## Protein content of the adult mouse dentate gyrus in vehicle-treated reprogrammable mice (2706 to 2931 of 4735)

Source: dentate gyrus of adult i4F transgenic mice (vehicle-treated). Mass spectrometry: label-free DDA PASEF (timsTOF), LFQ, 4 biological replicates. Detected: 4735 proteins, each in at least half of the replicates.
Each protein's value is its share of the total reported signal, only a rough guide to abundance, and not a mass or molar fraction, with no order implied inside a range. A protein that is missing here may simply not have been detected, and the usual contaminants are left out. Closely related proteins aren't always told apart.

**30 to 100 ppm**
ATP-binding cassette sub-family C member 8 (Abcc8); Acetyl-coenzyme A synthetase 2-like, mitochondrial (Acss1); AarF domain-containing protein kinase 1 (Adck1); Adenosylhomocysteinase (Ahcy); Annexin A4 (Anxa4); Apolipoprotein A-IV (Apoa4); Clathrin interactor 1 (Clint1); Cytoplasmic polyadenylation element-binding protein 4 (Cpeb4); Density-regulated protein (Denr); Eukaryotic translation initiation factor 5A-1 (Eif5a); Ephrin type-A receptor 5 (Epha5); FERM domain-containing protein 5 (Frmd5); Polypeptide N-acetylgalactosaminyltransferase 17 (Galnt17); FAD-linked sulfhydryl oxidase ALR (Gfer); Guanine nucleotide-binding protein G(i) subunit alpha-3 (Gnai3); Golgin subfamily A member 7 (Golga7); Alanine aminotransferase 2 (Gpt2); Histone deacetylase 2 (Hdac2); HEAT repeat-containing protein 5B (Heatr5b); Cation-independent mannose-6-phosphate receptor (Igf2r); Importin-9 (Ipo9); Probable E3 ubiquitin-protein ligase IRF2BPL (Irf2bpl); T-cell immunomodulatory protein (Itfg1).
Mitochondrial intermediate peptidase (Mipep); PDZ domain-containing protein 8 (Pdzd8); Protein kinase C delta type (Prkcd); U4/U6 small nuclear ribonucleoprotein Prp31 (Prpf31); Prostaglandin reductase 2 (Ptgr2); Probable arginine--tRNA ligase, mitochondrial (Rars2); Small glutamine-rich tetratricopeptide repeat-containing protein beta (Sgtb); Vesicular glutamate transporter 2 (Slc17a6); Excitatory amino acid transporter 3 (Slc1a1); Signal recognition particle receptor subunit beta (Srprb); Trafficking protein particle complex subunit 11 (Trappc11); Mitochondrial tRNA-specific 2-thiouridylase 1 (Trmu); Tubby protein (Tub); Ubiquitin-like protein 7 (Ubl7); WD repeat-containing protein 26 (Wdr26); Wolframin (Wfs1).

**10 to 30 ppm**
Alanine--tRNA ligase, mitochondrial (Aars2); BRISC complex subunit Abraxas 2 (Abraxas2); Golgi resident protein GCP60 (Acbd3); Acyl-CoA-binding domain-containing protein 5 (Acbd5); ArfGAP with dual PH domains 1 (Adap1); Activity-dependent neuroprotector homeobox protein (Adnp); A-kinase anchor protein 12 (Akap12); Alsin (Als2); Serine/threonine-protein phosphatase 6 regulatory ankyrin repeat subunit A (Ankrd28); Annexin A3 (Anxa3); Amyloid beta precursor like protein 1 (Aplp1); Adenine phosphoribosyltransferase (Aprt); Aspartate beta-hydroxylase domain-containing protein 1 (Asphd1); Tether containing UBX domain for GLUT4 (Aspscr1); Argininosuccinate synthase (Ass1); Phospholipid-transporting ATPase IB (Atp8a2); Phospholipid-transporting ATPase (Atp9a); Ataxin-10 (Atxn10); Large proline-rich protein BAG6 (Bag6); Breast cancer anti-estrogen resistance protein 1 (Bcar1); Bcl-2-like protein 13 (Bcl2l13); Biogenesis of lysosome-related organelles complex 1 subunit 1 (Bloc1s1); Basigin (Bsg); Calcyclin-binding protein (Cacybp); Voltage-dependent calcium channel beta subunit-associated regulatory protein (Cbarp); Cystathionine beta-synthase (Cbs); Centrosomal protein of 170 kDa (Cep170); Cysteine and histidine-rich domain-containing protein 1 (Chordc1); Cytosolic iron-sulfur assembly component 2B (Ciao2b).
Cap-specific mRNA (nucleoside-2'-O-)-methyltransferase 1 (Cmtr1); COMM domain-containing protein 6 (Commd6); COP9 signalosome complex subunit 5 (Cops5); Ubiquinone biosynthesis monooxygenase COQ6, mitochondrial (Coq6); Complexin-2 (Cplx2); Copine-3 (Cpne3); Cartilage acidic protein 1 (Crtac1); Casein kinase I isoform gamma-2 (Csnk1g2); Cullin-2 (Cul2); Cytochrome b5 (Cyb5a); DDB1- and CUL4-associated factor 8 (Dcaf8); Dynactin subunit 5 (Dctn5); DCN1-like protein 1 (Dcun1d1); Diacylglycerol kinase zeta (Dgkz); Disco-interacting protein 2 homolog B (Dip2b); Disco interacting protein 2 homolog C (Dip2c); Disks large-associated protein 4 (Dlgap4); DnaJ heat shock protein family (Hsp40) member C13 (Dnajc13); Protein Dr1 (Dr1); tRNA-dihydrouridine(47) synthase [NAD(P)(+)]-like (Dus3l); Endothelin-converting enzyme 1 (Ece1); Enhancer of mRNA-decapping protein 3 (Edc3); Ephrin-B1 (Efnb1); Protein EFR3 homolog B (Efr3b); Eukaryotic translation initiation factor 3 subunit L (Eif3l); Protein ELFN1 (Elfn1); Elongin-C (Eloc); Elongator complex protein 4 (Elp4); Epidermal growth factor receptor kinase substrate 8 (Eps8).
Endoplasmic reticulum resident protein 44 (Erp44); Exosome complex component RRP41 (Exosc4); Constitutive coactivator of PPAR-gamma-like protein 2 (Fam120c); Ketosamine-3-kinase (Fn3krp); FERM and PDZ domain containing 3 (Frmpd3); Galactokinase (Galk1); Golgi to ER traffic protein 4 homolog (Get4); ADP-ribosylation factor-binding protein GGA3 (Gga3); Mannose-1-phosphate guanylyltransferase regulatory subunit alpha (Gmppa); Guanine nucleotide-binding protein G(I)/G(S)/G(O) subunit gamma-12 (Gng12); Histone H2A.V (H2az2/H2az1); HBS1-like protein (Hbs1l); HIG1 domain family member 2A (Higd2a); Serine protease HTRA2, mitochondrial (Htra2); Isoamyl acetate-hydrolyzing esterase 1 homolog (Iah1); Immunoglobulin-binding protein 1 (Igbp1); Interleukin-1 receptor accessory protein (Il1rap); 2-hydroxyacyl-CoA lyase 2 (Ilvbl); Inverted formin-2 (Inf2); Integrator complex subunit 7 (Ints7); Interferon regulatory factor 2-binding protein 1 (Irf2bp1); Kinase D-interacting substrate of 220 kDa (Kidins220); Kininogen-1 (Kng1); Probable leucine--tRNA ligase, mitochondrial (Lars2); LIM and calponin homology domains-containing protein 1 (Limch1); G-protein coupled receptor-associated protein LMBRD2 (Lmbrd2); Endoplasmic reticulum junction formation protein lunapark (Lnpk); Leucine-rich repeat and fibronectin type-III domain-containing protein 2 (Lrfn2); Leucine-rich repeat transmembrane neuronal protein 4 (Lrrtm4).
Microtubule-associated protein 1 light chain 3 alpha (Map1lc3a); Dual specificity mitogen-activated protein kinase kinase 6 (Map2k6/Map2k3); Methionine--tRNA ligase, mitochondrial (Mars2); Microtubule-associated serine/threonine-protein kinase 3 (Mast3); Mitoguardin 2 (Miga2); GATOR2 complex protein MIOS (Mios); Matrix metalloproteinase-17 (Mmp17); Large ribosomal subunit protein uL1m (Mrpl1); Large ribosomal subunit protein uL3m (Mrpl3); Small ribosomal subunit protein mS22 (Mrps22); Small ribosomal subunit protein bS1m (Mrps28); Myotubularin-related protein 12 (Mtmr12); Alpha-N-acetylgalactosaminidase (Naga); Cytoplasmic protein NCK2 (Nck2); Nucleoporin NDC1 (Ndc1); NADH dehydrogenase [ubiquinone] flavoprotein 3, mitochondrial (Ndufv3); Nuclear factor 1 B-type (Nfib); Na(+)/H(+) exchange regulatory cofactor NHE-RF2 (Nherf2); NLR family member X1 (Nlrx1); Neuropilin-2 (Nrp2); 7-methylguanosine phosphate-specific 5'-nucleotidase (Nt5c3b); 5'-nucleotidase domain-containing protein 3 (Nt5dc3); 5'(3')-deoxyribonucleotidase, mitochondrial (Nt5m); Protein numb homolog (Numb); Nuclear pore complex protein Nup93 (Nup93); Serine/threonine-protein kinase PAK 5 (Pak5); Protocadherin 7 (Pcdh7); Phosphorylase b kinase gamma catalytic chain, skeletal muscle/heart isoform (Phkg1); Phosphatidylinositol 3-kinase catalytic subunit type 3 (Pik3c3).
Phosphoinositide 3-kinase regulatory subunit 4 (Pik3r4); Phosphatidylinositol 5-phosphate 4-kinase type-2 gamma (Pip4k2c); Plexin-C1 (Plxnc1); Inorganic pyrophosphatase (Ppa1); Protein phosphatase 1B (Ppm1b); Protein kinase C iota type (Prkci); Protein PRRC2C (Prrc2c); Proline-rich transmembrane protein 3 (Prrt3); Inactive tyrosine-protein kinase 7 (Ptk7); Receptor-type tyrosine-protein phosphatase F (Ptprf); Transcriptional regulator protein Pur-beta (Purb); Uncharacterized protein FLJ45252 homolog (Q6PIU9); Queuine tRNA-ribosyltransferase catalytic subunit 1 (Qtrt1); Ras-related protein Rab-12 (Rab12); Ras-related protein Rab-13 (Rab13); Rab GTPase-activating protein 1-like (Rabgap1l); Geranylgeranyl transferase type-2 subunit beta (Rabggtb); E3 SUMO-protein ligase RanBP2 (Ranbp2); RB1-inducible coiled-coil protein 1 (Rb1cc1); E3 ubiquitin-protein ligase RBX1 (Rbx1); RNA 3'-terminal phosphate cyclase (RtcA); RUN and FYVE domain-containing protein 2 (Rufy2); SUMO-activating enzyme subunit 1 (Sae1); Scaffold attachment factor B1 (Safb); Sodium channel protein type 3 subunit alpha (Scn3a); Sodium channel protein type 8 subunit alpha (Scn8a); Protein scribble homolog (Scrib); Protein transport protein Sec61 subunit gamma (Sec61g); Small G protein signaling modulator 2 (Sgsm2).
E3 ubiquitin-protein ligase SH3RF3 (Sh3rf3); STE20-like serine/threonine-protein kinase (Slk); SWI/SNF-related matrix-associated actin-dependent regulator of chromatin subfamily A member 2 (Smarca2); Spermine synthase (Sms); Sorting nexin-15 (Snx15); Sorting nexin-30 (Snx30); Sorting nexin-32 (Snx32); Sortilin-related receptor (Sorl1); Spermatogenesis-associated protein 2-like protein (Spata2l); Sprouty-related, EVH1 domain-containing protein 2 (Spred2); Serine and arginine-rich splicing factor 11 (Srsf11); ATP-dependent RNA helicase SUPV3L1, mitochondrial (Supv3l1); Synaptojanin-2-binding protein (Synj2bp); Synaptotagmin-13 (Syt13); TAF15 RNA polymerase II, TATA box binding protein (TBP)-associated factor (Taf15); Transgelin-2 (Tagln2); Serine/threonine-protein kinase TAO1 (Taok1); Serine/threonine-protein kinase TAO2 (Taok2); Threonine--tRNA ligase, mitochondrial (Tars2); TBC1 domain family member 8B (Tbc1d8b); Tubulin-folding cofactor B (Tbcb); TBC domain-containing protein kinase-like protein (Tbck); T-box brain protein 1 (Tbr1); Very-long-chain enoyl-CoA reductase (Tecr); Mitochondrial import inner membrane translocase subunit Tim10 B (Timm10b); Transmembrane and ubiquitin-like domain-containing protein 1 (Tmub1); Ubiquitin-like modifier-activating enzyme 5 (Uba5); UBX domain-containing protein 4 (Ubxn4); Uridine-cytidine kinase 1 (Uck1).
Ubiquitin carboxyl-terminal hydrolase 19 (Usp19); Ubiquitin carboxyl-terminal hydrolase 24 (Usp24); Ubiquitin carboxyl-terminal hydrolase 8 (Usp8); Synaptic vesicle membrane protein VAT-1 homolog-like (Vat1l); Vinculin (Vcl); Intermembrane lipid transfer protein VPS13C (Vps13c); Vacuolar protein sorting-associated protein 28 homolog (Vps28); Vacuolar protein sorting-associated protein 37B (Vps37b); Actin-binding protein WASF2 (Wasf2); WD repeat-containing protein 81 (Wdr81); Tyrosine--tRNA ligase, mitochondrial (Yars2); Protein YIPF5 (Yipf5); Zyxin (Zyx).